**CCHC-type zinc finger nucleic acid binding protein (Cnbp), Cricetulus griseus [G3HID6]**

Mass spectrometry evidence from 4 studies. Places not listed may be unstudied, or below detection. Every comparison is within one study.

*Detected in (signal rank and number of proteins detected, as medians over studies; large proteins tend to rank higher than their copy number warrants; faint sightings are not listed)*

CHO-K1GS cells | #190 of 4700 (1 study)
V79 cells | #460 of 2200 (1 study)
CHO-K1 cells | #750 of 4400 (3 studies, 680 to 1300)